PARP1 (Poly [ADP-ribose] polymerase 1) in Arabidopsis thaliana

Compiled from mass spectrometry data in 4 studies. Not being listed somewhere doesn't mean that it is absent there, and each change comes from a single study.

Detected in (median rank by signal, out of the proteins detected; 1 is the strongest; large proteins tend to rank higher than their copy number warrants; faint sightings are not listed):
* seed: rank 5000 of 7800 (1 study)

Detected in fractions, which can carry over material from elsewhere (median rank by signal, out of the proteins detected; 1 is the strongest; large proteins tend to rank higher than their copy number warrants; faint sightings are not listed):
* seed, monosomes: rank 1200 of 5900 (1 study)

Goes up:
* Cvi-0 vs Col-0, imbibed seeds, polysomal fraction, in seeds of Arabidopsis thaliana accession Cvi-0 vs seeds of Arabidopsis thaliana accession Col-0: 3.7x (n=3)

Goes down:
* imbibed (48 h) vs after-ripened seeds, monosomal fraction, in seeds of Arabidopsis thaliana accession Cvi-0: 2.4x (n=3)

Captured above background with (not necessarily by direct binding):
* histone H2B-TurboID pull-down vs nuclear TurboID-YFP control, in biotin-labelled streptavidin pull-downs from transgenic Arabidopsis thaliana seedlings expressing nuclear TurboID-YFP: 6.2x (n=3)
* CHR4 pull-down vs YFP alone, in GFP-trap pull-downs from nuclei of Arabidopsis thaliana shoot tissue: 15x (n=3)